# DG 20:0_22:4

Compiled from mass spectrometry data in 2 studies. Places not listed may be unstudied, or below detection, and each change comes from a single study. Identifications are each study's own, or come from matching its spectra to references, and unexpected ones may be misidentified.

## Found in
• liver (Mus musculus): 1 study
• liver tumor (Mus musculus): 1 study

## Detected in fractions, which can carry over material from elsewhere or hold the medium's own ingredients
• SH-SY5Y cells, endolysosomes (Homo sapiens): 1 study

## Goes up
• hepatocellular carcinoma tumor tissue of adult male C57BL/6N mice vs liver of adult male C57BL/6N mice | tumor vs adjacent liver, high fat diet with diethylnitrosamine | 5.9× (n=4)